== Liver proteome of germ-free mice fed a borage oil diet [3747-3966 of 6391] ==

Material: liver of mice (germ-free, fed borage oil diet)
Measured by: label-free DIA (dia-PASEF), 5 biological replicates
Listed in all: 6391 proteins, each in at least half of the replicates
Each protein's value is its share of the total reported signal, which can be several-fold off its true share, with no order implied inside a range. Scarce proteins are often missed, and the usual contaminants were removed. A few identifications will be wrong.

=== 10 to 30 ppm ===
symbol,name
Adissp,Adipose-secreted signaling protein
Alg2,"Alpha-1,3/1,6-mannosyltransferase ALG2"
Angptl3,Angiopoietin-related protein 3
Arfrp1,ADP-ribosylation factor-related protein 1
Atp6ap2,Renin receptor
Cnot7,CCR4-NOT transcription complex subunit 7
Cpne2,Copine-2
Cpsf2,Cleavage and polyadenylation specificity factor subunit 2
Crp,C-reactive protein
Dnajb6,DnaJ homolog subfamily B member 6
Dusp12,Dual specificity protein phosphatase 12
Exosc1,Exosome complex component CSL4
Fbxo7,F-box only protein 7
Fcgrt,IgG receptor FcRn large subunit p51
Fmc1,Protein FMC1 homolog
Gpn1,GPN-loop GTPase 1
Herpud1,Homocysteine-responsive endoplasmic reticulum-resident ubiquitin-like domain member 1 protein
Hspa12a,Heat shock 70 kDa protein 12A
Hspbp1,Hsp70-binding protein 1
Ireb2,Iron-responsive element-binding protein 2
Itgav,Integrin alpha-V
Jak1,Tyrosine-protein kinase JAK1
Lsm1,U6 snRNA-associated Sm-like protein LSm1
Me2,"NAD-dependent malic enzyme, mitochondrial"
Nelfb,Negative elongation factor B
Nosip,Nitric oxide synthase-interacting protein
Ntpcr,Cancer-related nucleoside-triphosphatase homolog
Nudcd3,NudC domain-containing protein 3
Pds5b,Sister chromatid cohesion protein PDS5 homolog B
Pex11g,Peroxisomal membrane protein 11C
Pycard,Apoptosis-associated speck-like protein containing a CARD
Rnf40,E3 ubiquitin-protein ligase BRE1B
Stard7,"StAR-related lipid transfer protein 7, mitochondrial"
Tbcd,Tubulin-specific chaperone D
Tbck,TBC domain-containing protein kinase-like protein
Tfr2,Transferrin receptor protein 2
Thbs1,Thrombospondin-1
Thnsl1,Threonine synthase-like 1
Tlr3,Toll-like receptor 3
Tppp3,Tubulin polymerization-promoting protein family member 3
Trim12a,Tripartite motif-containing protein 12A
Txndc9,Thioredoxin domain-containing protein 9
Ube2f,NEDD8-conjugating enzyme UBE2F
Usp39,Ubiquitin carboxyl-terminal hydrolase 39
Zer1,Protein zer-1 homolog
Zfand2b,AN1-type zinc finger protein 2B
Zhx3,Zinc fingers and homeoboxes protein 3

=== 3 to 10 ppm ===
gene,protein_name
Abcb4,Phosphatidylcholine translocator ABCB4
Ablim2,Actin-binding LIM protein 2
Acyp2,Acylphosphatase-2
Agrn,Agrin
Apbb1ip,Amyloid beta A4 precursor protein-binding family B member 1-interacting protein
Arf2,ADP-ribosylation factor 2
Arpp19,cAMP-regulated phosphoprotein 19
Arrb1,Beta-arrestin-1
Ash2l,Set1/Ash2 histone methyltransferase complex subunit ASH2
Atg2a,Autophagy-related protein 2 homolog A
Atg2b,Autophagy-related protein 2 homolog B
Avl9,Late secretory pathway protein AVL9 homolog
Bcr,Breakpoint cluster region protein
Bloc1s3,Biogenesis of lysosome-related organelles complex 1 subunit 3
Borcs7,BLOC-1-related complex subunit 7
Brk1,Protein BRICK1
C1qc,Complement C1q subcomponent subunit C
Cc2d1b,Coiled-coil and C2 domain-containing protein 1B
Ccdc12,Coiled-coil domain-containing protein 12
Ccny,Cyclin-Y
Cel,Bile salt-activated lipase
Celf2,CUGBP Elav-like family member 2
Cert1,Ceramide transfer protein
Champ1,Chromosome alignment-maintaining phosphoprotein 1
Chm,Rab proteins geranylgeranyltransferase component A 1
Chmp2a,Charged multivesicular body protein 2a
Ckap5,Cytoskeleton-associated protein 5
Cnrip1,CB1 cannabinoid receptor-interacting protein 1
Coro2b,Coronin-2B
Cr1l,Complement component receptor 1-like protein
Creb3l3,Cyclic AMP-responsive element-binding protein 3-like protein 3
Ctdp1,RNA polymerase II subunit A C-terminal domain phosphatase
Ctnnbl1,Beta-catenin-like protein 1
Cux1,Homeobox protein cut-like 1
Cygb,Cytoglobin
Ddx41,Probable ATP-dependent RNA helicase DDX41
Dhodh,"Dihydroorotate dehydrogenase (quinone), mitochondrial"
Dhrsx,Polyprenol dehydrogenase
Diaph2,Protein diaphanous homolog 2
Dohh,Deoxyhypusine hydroxylase
Dtnbp1,Dysbindin
Dym,Dymeclin
Fam3c,Protein FAM3C
Fam50a,Protein FAM50A
Fcsk,L-fucose kinase
Fhip2a,FHF complex subunit HOOK interacting protein 2A
Fntb,Protein farnesyltransferase subunit beta
Frmd8,FERM domain-containing protein 8
Ftsj3,pre-rRNA 2'-O-ribose RNA methyltransferase FTSJ3
Gabarapl2,Gamma-aminobutyric acid receptor-associated protein-like 2
Gbp2,Guanylate-binding protein 2
Gcc2,GRIP and coiled-coil domain-containing protein 2
Gigyf2,GRB10-interacting GYF protein 2
Glmp,Glycosylated lysosomal membrane protein
Hsd17b7,3-keto-steroid reductase/17-beta-hydroxysteroid dehydrogenase 7
Ifi27l2b,Interferon alpha-inducible protein 27-like protein 2B
Igf2bp2,Insulin-like growth factor 2 mRNA-binding protein 2
Jpt2,Jupiter microtubule associated homolog 2
Khdrbs3,"KH domain-containing, RNA-binding, signal transduction-associated protein 3"
Kif3a,Kinesin-like protein KIF3A
Lpcat3,Lysophospholipid acyltransferase 5
Lrsam1,E3 ubiquitin-protein ligase LRSAM1
Lsp1,Lymphocyte-specific protein 1
Ltf,Lactotransferrin
Lyar,Cell growth-regulating nucleolar protein
Lyrm7,Complex III assembly factor LYRM7
Magt1,Dolichyl-diphosphooligosaccharide--protein glycosyltransferase subunit MAGT1
Mapda,N6-Methyl-AMP deaminase
Masp1,Mannan-binding lectin serine protease 1
Mblac1,Metallo-beta-lactamase domain-containing protein 1
Mcrip1,Mapk-regulated corepressor-interacting protein 1
Med15,Mediator of RNA polymerase II transcription subunit 15
Med4,Mediator of RNA polymerase II transcription subunit 4
Mgrn1,E3 ubiquitin-protein ligase MGRN1
Mier1,Mesoderm induction early response protein 1
Mlf2,Myeloid leukemia factor 2
Mlxipl,Carbohydrate-responsive element-binding protein
Mrpl34,Large ribosomal subunit protein bL34m
Mrps16,Small ribosomal subunit protein bS16m
Mtif3,"Translation initiation factor IF-3, mitochondrial"
Mtmr10,Myotubularin-related protein 10
Mto1,"5-taurinomethyluridine-[tRNA] synthase subunit MTO1, mitochondrial"
Myorg,Myogenesis-regulating glycosidase
Napsa,Napsin-A
Nat8f2,N-acetyltransferase family 8 member 2
Necap1,Adaptin ear-binding coat-associated protein 1
Nfic,Nuclear factor 1 C-type
Nkiras2,NF-kappa-B inhibitor-interacting Ras-like protein 2
Nr1i2,Nuclear receptor subfamily 1 group I member 2
Nup133,Nuclear pore complex protein Nup133
Nup155,Nuclear pore complex protein Nup155
Ocln,Occludin
Opa3,Optic atrophy 3 protein homolog
P01644,Ig kappa chain V-V region HP R16.7
P01750,Ig heavy chain V region 102
Pank4,4'-phosphopantetheine phosphatase
Parp12,Protein mono-ADP-ribosyltransferase PARP12
Paxx,Protein PAXX
Pcif1,mRNA (2'-O-methyladenosine-N(6)-)-methyltransferase
Pgpep1,Pyroglutamyl-peptidase 1
Pik3c2a,Phosphatidylinositol 4-phosphate 3-kinase C2 domain-containing subunit alpha
Plcb3,"1-phosphatidylinositol 4,5-bisphosphate phosphodiesterase beta-3"
Pnlip,Pancreatic triacylglycerol lipase
Poldip3,Polymerase delta-interacting protein 3
Ppfibp1,Liprin-beta-1
Ppp2r5c,Serine/threonine-protein phosphatase 2A 56 kDa regulatory subunit gamma isoform
Ppt2,Lysosomal thioesterase PPT2
Prkcz,Protein kinase C zeta type
Prrc2a,Protein PRRC2A
Ptbp2,Polypyrimidine tract-binding protein 2
Ptpra,Receptor-type tyrosine-protein phosphatase alpha
Pwp2,Periodic tryptophan protein 2 homolog
Qrich1,Transcriptional regulator QRICH1
Rabgap1l,Rab GTPase-activating protein 1-like
Rac2,Ras-related C3 botulinum toxin substrate 2
Rad50,DNA repair protein RAD50
Rbck1,RanBP-type and C3HC4-type zinc finger-containing protein 1
Rbfox2,RNA binding protein fox-1 homolog 2
Rnaseh2a,Ribonuclease H2 subunit A
Rnaseh2c,Ribonuclease H2 subunit C
Rrp7a,Ribosomal RNA-processing protein 7 homolog A
Rwdd4,RWD domain-containing protein 4
Sbf1,Myotubularin-related protein 5
Sdhaf3,"Succinate dehydrogenase assembly factor 3, mitochondrial"
Sec62,Translocation protein SEC62
Shoc2,Leucine-rich repeat protein SHOC-2
Shroom1,Protein Shroom1
Slc22a1,Solute carrier family 22 member 1
Slc25a16,Solute carrier family 25 member 16
Slc31a1,High affinity copper uptake protein 1
Slc3a2,Amino acid transporter heavy chain SLC3A2
Smarcal1,SWI/SNF-related matrix-associated actin-dependent regulator of chromatin subfamily A-like protein 1
Snrpb2,U2 small nuclear ribonucleoprotein B''
Snx18,Sorting nexin-18
Snx27,Sorting nexin-27
Snx7,Sorting nexin-7
Sowahc,Ankyrin repeat domain-containing protein SOWAHC
Spart,Spartin
Spast,Spastin
Stard4,StAR-related lipid transfer protein 4
Stat5a,Signal transducer and activator of transcription 5A
Stx17,Syntaxin-17
Taf9,Transcription initiation factor TFIID subunit 9
Tapbp,Tapasin
Tbcc,Tubulin-specific chaperone C
Tfcp2,Alpha-globin transcription factor CP2
Tle5,TLE family member 5
Tmem214,Transmembrane protein 214
Tmx1,Thioredoxin-related transmembrane protein 1
Tor1aip1,Torsin-1A-interacting protein 1
Trafd1,TRAF-type zinc finger domain-containing protein 1
Trappc13,Trafficking protein particle complex subunit 13
Trim21,E3 ubiquitin-protein ligase TRIM21
Trmt1,tRNA (guanine(26)-N(2))-dimethyltransferase
Tsr1,Pre-rRNA-processing protein TSR1 homolog
Uaca,Uveal autoantigen with coiled-coil domains and ankyrin repeats
Ubap2,Ubiquitin-associated protein 2
Ufsp2,Ufm1-specific protease 2
Unc119b,Protein unc-119 homolog B
Uprt,Uracil phosphoribosyltransferase homolog
Uqcc1,Ubiquinol-cytochrome c reductase complex assembly factor 1
Vars2,"Valine--tRNA ligase, mitochondrial"
Vps11,Vacuolar protein sorting-associated protein 11 homolog
Vps18,Vacuolar protein sorting-associated protein 18 homolog
Vrk1,Serine/threonine-protein kinase VRK1
Wdfy1,WD repeat and FYVE domain-containing protein 1
Wdr44,WD repeat-containing protein 44
Wdr81,WD repeat-containing protein 81
Wwp2,NEDD4-like E3 ubiquitin-protein ligase WWP2
Xrcc1,DNA repair protein XRCC1
Ypel5,Protein yippee-like 5
Zcchc8,Zinc finger CCHC domain-containing protein 8
Zfyve21,Zinc finger FYVE domain-containing protein 21